**Protein abundances in Escherichia coli K-12 MG1655 ΔatpA cells in late stationary phase in LB (rows 1–464 of 1392)**

An atpA deletion mutant of Escherichia coli K-12 MG1655 was grown for 24 h in LB broth into late stationary phase, when nutrients are depleted and antibiotic-tolerant persister cells are common. Whole-cell lysates were analysed by label-free proteomics. atpA encodes the alpha subunit of the F1Fo ATP synthase, so the mutant cannot make ATP by oxidative phosphorylation. It must rely on substrate-level phosphorylation, while respiration still maintains the proton motive force.

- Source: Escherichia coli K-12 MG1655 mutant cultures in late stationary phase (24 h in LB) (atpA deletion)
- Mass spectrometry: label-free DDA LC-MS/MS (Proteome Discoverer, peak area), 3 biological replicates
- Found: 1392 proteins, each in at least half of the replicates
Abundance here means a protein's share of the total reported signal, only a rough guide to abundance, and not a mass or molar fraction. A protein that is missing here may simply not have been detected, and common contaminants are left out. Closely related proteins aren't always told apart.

1. Elongation factor Tu 2 (tuf2) [58000 ppm]
2. Elongation factor Tu 1 (tufA) [58000 ppm]
3. Tryptophanase (tnaA) [58000 ppm]
4. Alkyl hydroperoxide reductase C (ahpC) [21000 ppm]
5. Large ribosomal subunit protein bL12 (rplL) [20000 ppm]
6. Glycerol kinase (glpK) [18000 ppm]
7. Malate dehydrogenase (mdh) [18000 ppm]
8. Acyl carrier protein (acpP) [17000 ppm]
9. Enolase (eno) [15000 ppm]
10. Acid stress chaperone HdeA (hdeA) [13000 ppm]
11. Co-chaperonin GroES (groES) [11000 ppm]
12. DNA-binding protein H-NS (hns) [11000 ppm]
13. Phosphoglycerate kinase (pgk) [10000 ppm]
14. Outer membrane protein A (ompA) [9800 ppm]
15. Chaperone protein DnaK (dnaK) [9600 ppm]
16. Glyceraldehyde-3-phosphate dehydrogenase A (gapA) [9600 ppm]
17. D-tagatose-1,6-bisphosphate aldolase subunit GatY (gatY) [9300 ppm]
18. Autonomous glycyl radical cofactor (grcA) [8600 ppm]
19. Elongation factor Ts (tsf) [8300 ppm]
20. Fructose-bisphosphate aldolase class 2 (fbaA) [8300 ppm]
21. Transaldolase B (talB) [7900 ppm]
22. PTS system glucose-specific EIIA component (crr) [7600 ppm]
23. Elongation factor G (fusA) [7500 ppm]
24. Superoxide dismutase [Fe] (sodB) [7300 ppm]
25. 2-iminobutanoate/2-iminopropanoate deaminase (ridA) [6900 ppm]
26. Formate acetyltransferase 1 (pflB) [6600 ppm]
27. Thiol peroxidase (tpx) [6600 ppm]
28. Isocitrate dehydrogenase [NADP] (icd) [6500 ppm]
29. Universal stress protein A (uspA) [6100 ppm]
30. Succinate--CoA ligase [ADP-forming] subunit beta (sucC) [5600 ppm]
31. Glycerophosphodiester phosphodiesterase, periplasmic (glpQ) [5500 ppm]
32. Ribosome-associated inhibitor A (raiA) [5300 ppm]
33. 2,3-bisphosphoglycerate-dependent phosphoglycerate mutase (gpmA) [5200 ppm]
34. Thioredoxin 1 (trxA) [5200 ppm]
35. Phosphoenolpyruvate carboxykinase (ATP) (pckA) [4900 ppm]
36. D-galactose/methyl-galactoside binding periplasmic protein MglB (mglB) [4800 ppm]
37. Large ribosomal subunit protein uL10 (rplJ) [4700 ppm]
38. Succinate--CoA ligase [ADP-forming] subunit alpha (sucD) [4600 ppm]
39. Outer membrane protein Slp (slp) [4500 ppm]
40. Isocitrate lyase (aceA) [4500 ppm]
41. Osmotically-inducible protein Y (osmY) [4400 ppm]
42. Superoxide dismutase [Mn] (sodA) [4100 ppm]
43. UPF0381 protein YfcZ (yfcZ) [4100 ppm]
44. Cysteine synthase A (cysK) [4000 ppm]
45. Uncharacterized protein YqjD (yqjD) [4000 ppm]
46. Protein/nucleic acid deglycase HchA (hchA) [4000 ppm]
47. Inorganic pyrophosphatase (ppa) [4000 ppm]
48. Glycerol-3-phosphate transporter (glpT) [3900 ppm]
49. Serine hydroxymethyltransferase (glyA) [3900 ppm]
50. Universal stress protein F (uspF) [3900 ppm]
51. Aconitate hydratase B (acnB) [3800 ppm]
52. Maltose/maltodextrin-binding periplasmic protein (malE) [3800 ppm]
53. Acid stress chaperone HdeB (hdeB) [3500 ppm]
54. NAD(P)H dehydrogenase (quinone) (wrbA) [3400 ppm]
55. UPF0337 protein YjbJ (yjbJ) [3400 ppm]
56. Universal stress protein UP12 (uspG) [3300 ppm]
57. Cell division protein ZapB (zapB) [3300 ppm]
58. Triosephosphate isomerase (tpiA) [3300 ppm]
59. PFL-like enzyme TdcE (tdcE) [3200 ppm]
60. Trigger factor (tig) [3100 ppm]
61. Cold shock-like protein CspC (cspC) [2900 ppm]
62. Peroxiredoxin OsmC (osmC) [2900 ppm]
63. Osmotically-inducible putative lipoprotein OsmE (osmE) [2900 ppm]
64. 3-oxoacyl-[acyl-carrier-protein] synthase 1 (fabB) [2800 ppm]
65. Malate synthase A (aceB) [2700 ppm]
66. Succinate dehydrogenase flavoprotein subunit (sdhA) [2700 ppm]
67. Acetate kinase (ackA) [2700 ppm]
68. FKBP-type peptidyl-prolyl cis-trans isomerase SlyD (slyD) [2500 ppm]
69. Ribose import binding protein RbsB (rbsB) [2400 ppm]
70. Glutamine-binding periplasmic protein (glnH) [2400 ppm]
71. Adenylate kinase (adk) [2300 ppm]
72. Outer membrane protein W (ompW) [2300 ppm]
73. Trehalose-6-phosphate hydrolase (treC) [2300 ppm]
74. Ribosome-recycling factor (frr) [2300 ppm]
75. Putative reactive intermediate deaminase TdcF (tdcF) [2200 ppm]
76. Regulator of ribonuclease activity B (rraB) [2200 ppm]
77. Acetyl-coenzyme A synthetase (acs) [2200 ppm]
78. Glucose-1-phosphatase (agp) [2200 ppm]
79. 3-hydroxydecanoyl-[acyl-carrier-protein] dehydratase (fabA) [2100 ppm]
80. Aspartate aminotransferase (aspC) [2100 ppm]
81. PTS system galactitol-specific EIIB component (gatB) [2100 ppm]
82. Putative glucose-6-phosphate 1-epimerase (yeaD) [2100 ppm]
83. Glucose-6-phosphate isomerase (pgi) [2100 ppm]
84. Malonyl CoA-acyl carrier protein transacylase (fabD) [2100 ppm]
85. Transketolase 1 (tktA) [2100 ppm]
86. Protein-export protein SecB (secB) [2000 ppm]
87. Flavodoxin 1 (fldA) [2000 ppm]
88. Aconitate hydratase A (acnA) [2000 ppm]
89. Protein GrpE (grpE) [1900 ppm]
90. Adenylosuccinate synthetase (purA) [1900 ppm]
91. 2-dehydro-3-deoxyphosphooctonate aldolase (kdsA) [1900 ppm]
92. Uncharacterized lipoprotein YbjP (ybjP) [1900 ppm]
93. Purine nucleoside phosphorylase DeoD-type (deoD) [1900 ppm]
94. Phosphoenolpyruvate-protein phosphotransferase (ptsI) [1900 ppm]
95. Succinate dehydrogenase iron-sulfur subunit (sdhB) [1900 ppm]
96. Uracil phosphoribosyltransferase (upp) [1800 ppm]
97. Lysine--tRNA ligase, heat inducible (lysU) [1800 ppm]
98. Nucleotide-binding protein YajQ (yajQ) [1800 ppm]
99. Aerobic glycerol-3-phosphate dehydrogenase (glpD) [1800 ppm]
100. Protein ElaB (elaB) [1700 ppm]
101. Aerobic respiration control protein ArcA (arcA) [1700 ppm]
102. 2,3,4,5-tetrahydropyridine-2,6-dicarboxylate N-succinyltransferase (dapD) [1700 ppm]
103. Cytosol non-specific dipeptidase (pepD) [1700 ppm]
104. 2-hydroxy-3-oxopropionate reductase (garR) [1700 ppm]
105. FKBP-type 22 kDa peptidyl-prolyl cis-trans isomerase (fklB) [1700 ppm]
106. 2-amino-3-ketobutyrate coenzyme A ligase (kbl) [1700 ppm]
107. Glutaredoxin 2 (grxB) [1600 ppm]
108. Small ribosomal subunit protein bS6 (rpsF) [1600 ppm]
109. Uncharacterized protein YbeL (ybeL) [1600 ppm]
110. Glutaredoxin 3 (grxC) [1600 ppm]
111. Acidic protein MsyB (msyB) [1600 ppm]
112. Uridine phosphorylase (udp) [1500 ppm]
113. Lysine--tRNA ligase (lysS) [1500 ppm]
114. Fumarate reductase flavoprotein subunit (frdA) [1500 ppm]
115. KHG/KDPG aldolase (eda) [1500 ppm]
116. Anaerobic glycerol-3-phosphate dehydrogenase subunit A (glpA) [1500 ppm]
117. Anaerobic glycerol-3-phosphate dehydrogenase subunit B (glpB) [1400 ppm]
118. Sec translocon accessory complex subunit YajC (yajC) [1400 ppm]
119. Uncharacterized lipoprotein YbaY (ybaY) [1400 ppm]
120. RNA polymerase-binding transcription factor DksA (dksA) [1400 ppm]
121. Pyruvate kinase II (pykA) [1400 ppm]
122. Succinylornithine transaminase (astC) [1400 ppm]
123. Periplasmic oligopeptide-binding protein OppA (oppA) [1400 ppm]
124. Peptidyl-prolyl cis-trans isomerase B (ppiB) [1400 ppm]
125. FKBP-type peptidyl-prolyl cis-trans isomerase FkpA (fkpA) [1400 ppm]
126. Phosphopentomutase (deoB) [1400 ppm]
127. L-asparaginase 2 (ansB) [1300 ppm]
128. UPF0325 protein YaeH (yaeH) [1300 ppm]
129. tRNA-modifying protein YgfZ (ygfZ) [1300 ppm]
130. Peroxiredoxin Bcp (bcp) [1300 ppm]
131. Fe/S biogenesis protein NfuA (nfuA) [1300 ppm]
132. Stringent starvation protein A (sspA) [1300 ppm]
133. Transaldolase A (talA) [1300 ppm]
134. Small ribosomal subunit protein uS2 (rpsB) [1300 ppm]
135. Methylglyoxal reductase DkgA (dkgA) [1300 ppm]
136. Thiol:disulfide interchange protein DsbA (dsbA) [1200 ppm]
137. 3-oxoacyl-[acyl-carrier-protein] reductase FabG (fabG) [1200 ppm]
138. Glyoxalase ElbB (elbB) [1200 ppm]
139. Universal stress protein E (uspE) [1200 ppm]
140. Ecotin (eco) [1200 ppm]
141. Nucleoside diphosphate kinase (ndk) [1200 ppm]
142. Elongation factor P (efp) [1200 ppm]
143. Putative monooxygenase YdhR (ydhR) [1200 ppm]
144. Putative ABC transporter arginine-binding protein 2 (artI) [1200 ppm]
145. CTP synthase (pyrG) [1200 ppm]
146. Dipeptide-binding protein (dppA) [1200 ppm]
147. Large ribosomal subunit protein bL9 (rplI) [1200 ppm]
148. Aspartate ammonia-lyase (aspA) [1200 ppm]
149. Phosphoheptose isomerase (gmhA) [1200 ppm]
150. Glutaredoxin 4 (grxD) [1100 ppm]
151. Outer membrane protein assembly factor BamE (bamE) [1100 ppm]
152. S-adenosylmethionine synthase (metK) [1100 ppm]
153. Malate synthase G (glcB) [1100 ppm]
154. Uncharacterized protein YccJ (yccJ) [1100 ppm]
155. Glutamine--fructose-6-phosphate aminotransferase [isomerizing] (glmS) [1100 ppm]
156. Lactaldehyde dehydrogenase (aldA) [1100 ppm]
157. Transketolase 2 (tktB) [1100 ppm]
158. Probable Fe(2+)-trafficking protein (yggX) [1100 ppm]
159. Fumarate reductase iron-sulfur subunit (frdB) [1100 ppm]
160. Alkyl hydroperoxide reductase subunit F (ahpF) [1100 ppm]
161. NADPH-dependent aldehyde reductase YqhD (yqhD) [1100 ppm]
162. Ribose-5-phosphate isomerase A (rpiA) [1100 ppm]
163. UTP--glucose-1-phosphate uridylyltransferase (galU) [1100 ppm]
164. Deoxyribose-phosphate aldolase (deoC) [1100 ppm]
165. Fumarate hydratase class I, aerobic (fumA) [1100 ppm]
166. L-cystine-binding protein TcyJ (tcyJ) [1100 ppm]
167. Uncharacterized protein YahO (yahO) [1100 ppm]
168. Chemotaxis protein CheY (cheY) [1000 ppm]
169. 6-phosphogluconolactonase (pgl) [1000 ppm]
170. Aminomethyltransferase (gcvT) [1000 ppm]
171. Pyruvate kinase I (pykF) [1000 ppm]
172. Chaperone protein ClpB (clpB) [1000 ppm]
173. 5'-methylthioadenosine/S-adenosylhomocysteine nucleosidase (mtnN) [1000 ppm]
174. 3-oxoacyl-[acyl-carrier-protein] synthase 2 (fabF) [1000 ppm]
175. Lysine/arginine/ornithine-binding periplasmic protein (argT) [990 ppm]
176. L-threonine 3-dehydrogenase (tdh) [980 ppm]
177. Protein YciN (yciN) [980 ppm]
178. Xaa-Pro dipeptidase (pepQ) [980 ppm]
179. Glycine betaine/proline betaine-binding periplasmic protein (proX) [970 ppm]
180. Aminopeptidase N (pepN) [960 ppm]
181. Soluble pyridine nucleotide transhydrogenase (sthA) [950 ppm]
182. 7alpha-hydroxysteroid dehydrogenase (hdhA) [950 ppm]
183. DNA-directed RNA polymerase subunit omega (rpoZ) [940 ppm]
184. Cold shock-like protein CspE (cspE) [940 ppm]
185. Uncharacterized protein YibT (yibT) [940 ppm]
186. Fumarate hydratase class I, anaerobic (fumB) [940 ppm]
187. Chemotaxis protein CheW (cheW) [920 ppm]
188. Major outer membrane lipoprotein Lpp (lpp) [920 ppm]
189. Protein YchN (ychN) [910 ppm]
190. MltA-interacting protein (mipA) [910 ppm]
191. Chaperone protein HtpG (htpG) [910 ppm]
192. 2,3-bisphosphoglycerate-independent phosphoglycerate mutase (gpmI) [900 ppm]
193. Thioredoxin reductase (trxB) [900 ppm]
194. Phosphoenolpyruvate synthase (ppsA) [900 ppm]
195. Probable transcriptional regulatory protein YebC (yebC) [880 ppm]
196. Galactofuranose-binding protein YtfQ (ytfQ) [880 ppm]
197. N-acetylneuraminate lyase (nanA) [880 ppm]
198. Methyl-accepting chemotaxis protein II (tar) [870 ppm]
199. Tol-Pal system protein TolB (tolB) [870 ppm]
200. GMP synthase [glutamine-hydrolyzing] (guaA) [870 ppm]
201. Superoxide dismutase [Cu-Zn] (sodC) [860 ppm]
202. S-ribosylhomocysteine lyase (luxS) [860 ppm]
203. Glutaminase 1 (glsA1) [850 ppm]
204. Thiosulfate sulfurtransferase PspE (pspE) [850 ppm]
205. Large ribosomal subunit assembly factor BipA (bipA) [850 ppm]
206. Copper-exporting P-type ATPase (copA) [850 ppm]
207. Peptidase B (pepB) [850 ppm]
208. Penicillin-binding protein activator LpoB (lpoB) [840 ppm]
209. Oxygen-insensitive NAD(P)H nitroreductase (nfsB) [840 ppm]
210. Translocation and assembly module subunit TamB (tamB) [840 ppm]
211. Peptide chain release factor 2 (prfB) [840 ppm]
212. Flagellin (fliC) [840 ppm]
213. Nitrate/nitrite response regulator protein NarL (narL) [830 ppm]
214. Ferric uptake regulation protein (fur) [820 ppm]
215. Small ribosomal subunit protein bS1 (rpsA) [820 ppm]
216. Large ribosomal subunit protein bL25 (rplY) [810 ppm]
217. 4-hydroxy-tetrahydrodipicolinate synthase (dapA) [810 ppm]
218. Methyl-accepting chemotaxis protein I (tsr) [800 ppm]
219. Protein YihD (yihD) [800 ppm]
220. UPF0304 protein YfbU (yfbU) [790 ppm]
221. NADP-dependent 3-hydroxy acid dehydrogenase YdfG (ydfG) [790 ppm]
222. Uncharacterized lipoprotein YajG (yajG) [780 ppm]
223. Transcription termination/antitermination protein NusG (nusG) [780 ppm]
224. UPF0339 protein YegP (yegP) [780 ppm]
225. 2Fe-2S ferredoxin (fdx) [780 ppm]
226. DNA-binding transcriptional regulator BolA (bolA) [760 ppm]
227. Chaperedoxin (cnoX) [760 ppm]
228. Inner membrane lipoprotein DcrB (dcrB) [760 ppm]
229. Glutamate--tRNA ligase (gltX) [750 ppm]
230. Succinate dehydrogenase cytochrome b556 subunit (sdhC) [750 ppm]
231. 3-mercaptopyruvate sulfurtransferase (sseA) [750 ppm]
232. Outer membrane protein assembly factor BamA (bamA) [740 ppm]
233. Iron-sulfur cluster assembly scaffold protein IscU (iscU) [730 ppm]
234. Phosphoglucomutase (pgm) [730 ppm]
235. Protease 7 (ompT) [730 ppm]
236. Nucleoside-specific channel-forming protein Tsx (tsx) [730 ppm]
237. Nucleoid-associated protein YbaB (ybaB) [730 ppm]
238. Outer membrane protein assembly factor BamB (bamB) [720 ppm]
239. Galactokinase (galK) [710 ppm]
240. Macrodomain Ori protein (maoP) [710 ppm]
241. 6-phosphogluconate dehydrogenase, decarboxylating (gnd) [700 ppm]
242. Serine--tRNA ligase (serS) [700 ppm]
243. 33 kDa chaperonin (hslO) [700 ppm]
244. Proline--tRNA ligase (proS) [690 ppm]
245. Carbonic anhydrase 2 (can) [690 ppm]
246. Purine nucleoside phosphoramidase (hinT) [690 ppm]
247. Citrate synthase (gltA) [690 ppm]
248. Protein YdgA (ydgA) [680 ppm]
249. Glutamate-1-semialdehyde 2,1-aminomutase (hemL) [680 ppm]
250. Biotin carboxyl carrier protein of acetyl-CoA carboxylase (accB) [670 ppm]
251. Uncharacterized sulfatase YdeN (ydeN) [670 ppm]
252. Transcription termination/antitermination protein NusA (nusA) [660 ppm]
253. Beta-ketoacyl-[acyl-carrier-protein] synthase III (fabH) [650 ppm]
254. Aldose 1-epimerase (galM) [650 ppm]
255. Isoleucine--tRNA ligase (ileS) [640 ppm]
256. Glutathione S-transferase GstA (gstA) [640 ppm]
257. Aspartate-semialdehyde dehydrogenase (asd) [640 ppm]
258. Glutamate/aspartate import solute-binding protein (gltI) [640 ppm]
259. Outer membrane protein TolC (tolC) [630 ppm]
260. Cysteine desulfurase IscS (iscS) [630 ppm]
261. Asparagine--tRNA ligase (asnS) [620 ppm]
262. Aldehyde reductase YahK (yahK) [620 ppm]
263. Enoyl-[acyl-carrier-protein] reductase [NADH] FabI (fabI) [620 ppm]
264. UTP--glucose-1-phosphate uridylyltransferase (galF) [620 ppm]
265. Cytochrome bd-I ubiquinol oxidase subunit 1 (cydA) [610 ppm]
266. Xanthine-guanine phosphoribosyltransferase (gpt) [600 ppm]
267. Ribosome-binding ATPase YchF (ychF) [600 ppm]
268. 3'(2'),5'-bisphosphate nucleotidase CysQ (cysQ) [600 ppm]
269. Sec-independent protein translocase protein TatA (tatA) [600 ppm]
270. Outer membrane protein X (ompX) [590 ppm]
271. 4-aminobutyrate aminotransferase GabT (gabT) [590 ppm]
272. Glycerol uptake facilitator protein (glpF) [590 ppm]
273. Integration host factor subunit alpha (ihfA) [590 ppm]
274. ATP-dependent protease ATPase subunit HslU (hslU) [590 ppm]
275. Protein AmpE (ampE) [590 ppm]
276. UPF0149 protein YgfB (ygfB) [580 ppm]
277. DNA-binding protein HU-alpha (hupA) [580 ppm]
278. PTS system mannose-specific EIIAB component (manX) [580 ppm]
279. Small ribosomal subunit protein bS16 (rpsP) [580 ppm]
280. Pole-localizer protein TmaR (tmaR) [580 ppm]
281. PEP-dependent dihydroxyacetone kinase, dihydroxyacetone-binding subunit DhaK (dhaK) [580 ppm]
282. Mannitol-1-phosphate 5-dehydrogenase (mtlD) [580 ppm]
283. Probable ketoamine kinase YniA (yniA) [570 ppm]
284. Large ribosomal subunit protein uL29 (rpmC) [570 ppm]
285. Large ribosomal subunit protein uL11 (rplK) [570 ppm]
286. Valine--tRNA ligase (valS) [560 ppm]
287. ATP-dependent 6-phosphofructokinase isozyme 1 (pfkA) [560 ppm]
288. Uronate isomerase (uxaC) [560 ppm]
289. Glucokinase (glk) [550 ppm]
290. Tryptophan--tRNA ligase (trpS) [550 ppm]
291. Uncharacterized protein YbgS (ybgS) [550 ppm]
292. Glucose-1-phosphate thymidylyltransferase 1 (rfbA) [540 ppm]
293. Fructose-1,6-bisphosphatase class 1 (fbp) [540 ppm]
294. Oligopeptidase A (prlC) [540 ppm]
295. Glycine--tRNA ligase beta subunit (glyS) [540 ppm]
296. Methylglyoxal synthase (mgsA) [540 ppm]
297. DNA-directed RNA polymerase subunit alpha (rpoA) [530 ppm]
298. Glutathione reductase (gor) [530 ppm]
299. Oxygen-insensitive NADPH nitroreductase (nfsA) [530 ppm]
300. Tyrosine--tRNA ligase (tyrS) [520 ppm]
301. Outer membrane protein assembly factor BamC (bamC) [520 ppm]
302. Glutamine--tRNA ligase (glnS) [520 ppm]
303. S-(hydroxymethyl)glutathione dehydrogenase (frmA) [510 ppm]
304. 6-phospho-beta-glucosidase BglA (bglA) [510 ppm]
305. Uncharacterized protein YibN (yibN) [510 ppm]
306. Probable acrylyl-CoA reductase AcuI (acuI) [510 ppm]
307. UDP-glucose 4-epimerase (galE) [510 ppm]
308. Chaperone SurA (surA) [500 ppm]
309. Protein YgiW (ygiW) [500 ppm]
310. Uncharacterized protein YjeI (yjeI) [500 ppm]
311. Selenide, water dikinase (selD) [500 ppm]
312. Transcriptional regulatory protein PhoP (phoP) [500 ppm]
313. Phosphoserine aminotransferase (serC) [490 ppm]
314. Lactoylglutathione lyase (gloA) [490 ppm]
315. Protein YjdM (yjdM) [490 ppm]
316. Leucine--tRNA ligase (leuS) [490 ppm]
317. Probable transcriptional regulatory protein YeeN (yeeN) [480 ppm]
318. Iron-sulfur cluster insertion protein ErpA (erpA) [480 ppm]
319. Succinate dehydrogenase hydrophobic membrane anchor subunit (sdhD) [480 ppm]
320. Cell division protein FtsZ (ftsZ) [480 ppm]
321. Transcription elongation factor GreA (greA) [470 ppm]
322. UPF0434 protein YcaR (ycaR) [470 ppm]
323. ATP-dependent 6-phosphofructokinase isozyme 2 (pfkB) [470 ppm]
324. Iron-sulfur cluster carrier protein (mrp) [470 ppm]
325. Uncharacterized protein YodD (yodD) [470 ppm]
326. Quinone reductase (chrR) [470 ppm]
327. Spermidine/putrescine-binding periplasmic protein (potD) [460 ppm]
328. Histidine-binding periplasmic protein (hisJ) [460 ppm]
329. Chaperonin GroEL (groEL) [460 ppm]
330. Probable quinol monooxygenase YgiN (ygiN) [460 ppm]
331. Mannose-6-phosphate isomerase (manA) [460 ppm]
332. Glucosamine-6-phosphate deaminase (nagB) [460 ppm]
333. Transcription antitermination protein NusB (nusB) [460 ppm]
334. Ribonucleoside-diphosphate reductase 1 subunit alpha (nrdA) [450 ppm]
335. Ribosome hibernation promoting factor (hpf) [450 ppm]
336. Small ribosomal subunit protein uS5 (rpsE) [450 ppm]
337. 2',3'-cyclic-nucleotide 2'-phosphodiesterase/3'-nucleotidase (cpdB) [440 ppm]
338. Uncharacterized protein YiaF (yiaF) [440 ppm]
339. Uncharacterized protein YccU (yccU) [440 ppm]
340. Outer membrane lipoprotein DolP (dolP) [440 ppm]
341. Ubiquinone biosynthesis accessory factor UbiK (ubiK) [430 ppm]
342. NH(3)-dependent NAD(+) synthetase (nadE) [430 ppm]
343. Phosphoribosylaminoimidazole-succinocarboxamide synthase (purC) [430 ppm]
344. LPS-assembly lipoprotein LptM (lptM) [430 ppm]
345. Large ribosomal subunit protein uL6 (rplF) [430 ppm]
346. Succinate-semialdehyde dehydrogenase [NADP(+)] GabD (gabD) [430 ppm]
347. Protein YiiM (yiiM) [420 ppm]
348. Large ribosomal subunit protein bL31 (rpmE) [420 ppm]
349. Protein RecA (recA) [420 ppm]
350. Cytochrome bo(3) ubiquinol oxidase subunit 2 (cyoA) [420 ppm]
351. Protein-export membrane protein SecG (secG) [420 ppm]
352. Large ribosomal subunit protein uL5 (rplE) [420 ppm]
353. Maltose operon periplasmic protein (malM) [420 ppm]
354. Flagellar motor switch protein FliN (fliN) [420 ppm]
355. Intermembrane phospholipid transport system binding protein MlaC (mlaC) [420 ppm]
356. D-alanyl-D-alanine carboxypeptidase DacC (dacC) [420 ppm]
357. Low affinity tryptophan permease (tnaB) [420 ppm]
358. Cysteine--tRNA ligase (cysS) [420 ppm]
359. Pyruvate dehydrogenase E1 component (aceE) [420 ppm]
360. Anti-adapter protein IraP (iraP) [410 ppm]
361. dTDP-glucose 4,6-dehydratase 1 (rfbB) [410 ppm]
362. Uncharacterized protein YhiI (yhiI) [410 ppm]
363. Pantothenate synthetase (panC) [410 ppm]
364. Pyrimidine/purine nucleoside phosphorylase (ppnP) [410 ppm]
365. Large ribosomal subunit protein uL1 (rplA) [410 ppm]
366. Deoxyuridine 5'-triphosphate nucleotidohydrolase (dut) [410 ppm]
367. Periplasmic chaperone PpiD (ppiD) [400 ppm]
368. Lactaldehyde reductase (fucO) [400 ppm]
369. Peptide methionine sulfoxide reductase MsrB (msrB) [400 ppm]
370. Putative selenoprotein YdfZ (ydfZ) [400 ppm]
371. Phosphate acetyltransferase (pta) [400 ppm]
372. Uncharacterized protein YebV (yebV) [400 ppm]
373. Outer membrane protein assembly factor BamD (bamD) [400 ppm]
374. Probable L,D-transpeptidase YbiS (ybiS) [400 ppm]
375. DNA-binding dual transcriptional regulator OmpR (ompR) [390 ppm]
376. Protein IscX (iscX) [390 ppm]
377. Erythronate-4-phosphate dehydrogenase (pdxB) [390 ppm]
378. Maltoporin (lamB) [390 ppm]
379. Mannonate dehydratase (uxuA) [390 ppm]
380. Molybdenum cofactor biosynthesis protein B (moaB) [390 ppm]
381. 2-dehydro-3-deoxygluconokinase (kdgK) [390 ppm]
382. Putative NAD(P)H nitroreductase YdjA (ydjA) [390 ppm]
383. Non-specific ribonucleoside hydrolase RihC (rihC) [390 ppm]
384. Septum site-determining protein MinD (minD) [380 ppm]
385. 3-deoxy-manno-octulosonate cytidylyltransferase (kdsB) [380 ppm]
386. RutC family protein YoaB (yoaB) [380 ppm]
387. Glyoxylate/hydroxypyruvate reductase B (ghrB) [370 ppm]
388. DNA-binding protein StpA (stpA) [370 ppm]
389. Glutamate decarboxylase beta (gadB) [370 ppm]
390. Glutamate decarboxylase alpha (gadA) [370 ppm]
391. Translation initiation factor IF-1 (infA) [370 ppm]
392. Glutathione synthetase (gshB) [370 ppm]
393. Methionine aminopeptidase (map) [360 ppm]
394. Uncharacterized protein YjbR (yjbR) [360 ppm]
395. Ancillary SecYEG translocon subunit (yfgM) [360 ppm]
396. Riboflavin synthase (ribC) [360 ppm]
397. Hypoxanthine phosphoribosyltransferase (hpt) [360 ppm]
398. Shikimate kinase 1 (aroK) [360 ppm]
399. Uncharacterized lipoprotein YedD (yedD) [360 ppm]
400. Peptide methionine sulfoxide reductase MsrA (msrA) [360 ppm]
401. 30S ribosome-binding factor (rbfA) [360 ppm]
402. Protein GnsB (gnsB) [360 ppm]
403. Multiphosphoryl transfer protein (fruB) [350 ppm]
404. Small ribosomal subunit protein uS4 (rpsD) [350 ppm]
405. D-methionine-binding lipoprotein MetQ (metQ) [340 ppm]
406. Thiol:disulfide interchange protein DsbC (dsbC) [340 ppm]
407. Putative N-acetylmannosamine-6-phosphate 2-epimerase (nanE) [340 ppm]
408. DNA-binding protein HU-beta (hupB) [340 ppm]
409. Dye-decolorizing peroxidase YfeX (yfeX) [330 ppm]
410. Glycine--tRNA ligase alpha subunit (glyQ) [330 ppm]
411. Peptidoglycan-associated lipoprotein (pal) [330 ppm]
412. Large-conductance mechanosensitive channel (mscL) [330 ppm]
413. Aspartate--tRNA ligase (aspS) [330 ppm]
414. Signal recognition particle receptor FtsY (ftsY) [330 ppm]
415. Uncharacterized protein YnfD (ynfD) [330 ppm]
416. Large ribosomal subunit protein uL30 (rpmD) [330 ppm]
417. Enterobactin synthase component B (entB) [320 ppm]
418. Glutamate/gamma-aminobutyrate antiporter (gadC) [320 ppm]
419. Peptidase E (pepE) [320 ppm]
420. Dihydroneopterin triphosphate 2'-epimerase (folX) [320 ppm]
421. D-alanine--D-alanine ligase A (ddlA) [320 ppm]
422. Molybdopterin molybdenumtransferase (moeA) [320 ppm]
423. Small ribosomal subunit protein uS7 (rpsG) [320 ppm]
424. Small ribosomal subunit protein uS10 (rpsJ) [320 ppm]
425. Uncharacterized N-acetyltransferase YhbS (yhbS) [320 ppm]
426. LPS-assembly protein LptD (lptD) [320 ppm]
427. Flagellar L-ring protein (flgH) [320 ppm]
428. AsmA family protein YicH (yicH) [320 ppm]
429. HTH-type transcriptional regulator KdgR (kdgR) [310 ppm]
430. Cytidine deaminase (cdd) [310 ppm]
431. UPF0381 protein YiiS (yiiS) [310 ppm]
432. Regulator of ribonuclease activity A (rraA) [310 ppm]
433. UPF0352 protein YejL (yejL) [310 ppm]
434. Metalloprotease PmbA (pmbA) [310 ppm]
435. Ribulose-phosphate 3-epimerase (rpe) [310 ppm]
436. Elongation factor P-like protein (yeiP) [310 ppm]
437. Aerotaxis receptor (aer) [310 ppm]
438. Oligoribonuclease (orn) [300 ppm]
439. Ribonucleoside-diphosphate reductase 1 subunit beta (nrdB) [300 ppm]
440. Class B acid phosphatase (aphA) [300 ppm]
441. 5-keto-4-deoxy-D-glucarate aldolase (garL) [300 ppm]
442. Arginine--tRNA ligase (argS) [300 ppm]
443. Negative regulator of flagellin synthesis (flgM) [300 ppm]
444. Oxidoreductase UcpA (ucpA) [300 ppm]
445. UPF0253 protein YaeP (yaeP) [300 ppm]
446. Alpha-D-glucose 1-phosphate phosphatase YihX (yihX) [300 ppm]
447. Transcriptional repressor MprA (mprA) [300 ppm]
448. Energy-dependent translational throttle protein EttA (ettA) [300 ppm]
449. L-serine dehydratase 1 (sdaA) [300 ppm]
450. L-arabinose-binding periplasmic protein (araF) [300 ppm]
451. N-succinylglutamate 5-semialdehyde dehydrogenase (astD) [290 ppm]
452. D-alanyl-D-alanine carboxypeptidase DacA (dacA) [290 ppm]
453. Outer membrane lipoprotein SlyB (slyB) [290 ppm]
454. UDP-N-acetylmuramate--L-alanyl-gamma-D-glutamyl-meso-2,6-diaminoheptandioate ligase (mpl) [290 ppm]
455. Cell division topological specificity factor (minE) [290 ppm]
456. Dihydrolipoyl dehydrogenase (lpdA) [290 ppm]
457. Thiosulfate sulfurtransferase YnjE (ynjE) [290 ppm]
458. Thioredoxin/glutathione peroxidase BtuE (btuE) [290 ppm]
459. Large ribosomal subunit protein uL18 (rplR) [290 ppm]
460. D-lactate dehydrogenase (ldhA) [290 ppm]
461. Biotin carboxylase (accC) [290 ppm]
462. Pyruvate/proton symporter BtsT (btsT) [290 ppm]
463. Putative acyl-CoA thioester hydrolase YbhC (ybhC) [280 ppm]
464. Translation initiation factor IF-3 (infC) [280 ppm]

Besides translation elongation factors and glycolytic enzymes, the most abundant proteins include tryptophanase, which is typical of stationary phase in LB. Oxidative and acid stress defences rank high (AhpC, thiol peroxidase, both superoxide dismutases, HdeA), as do proteins for taking up and using glycerol and glycerol-3-phosphate (GlpK, GlpQ, GlpT). Elongation factors Tu 1 and Tu 2 have nearly identical sequences, so most of their peptides cannot be assigned to one copy or the other.